**Complement C3 (C3) in Chlorocebus sabaeus**

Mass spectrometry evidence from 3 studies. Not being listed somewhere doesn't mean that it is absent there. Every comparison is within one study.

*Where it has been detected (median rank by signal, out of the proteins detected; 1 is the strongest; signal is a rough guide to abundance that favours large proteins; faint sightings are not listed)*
* Vero E6 cells — no. 1900 of 6100 (1 study)
* Vero E6 cells (Chlorocebus sabaeus with Severe acute respiratory syndrome coronavirus 2) — no. 2700 of 5300 (2 studies, 2500 to 2800)
* COS-7 cells — no. 5100 of 7900 (1 study)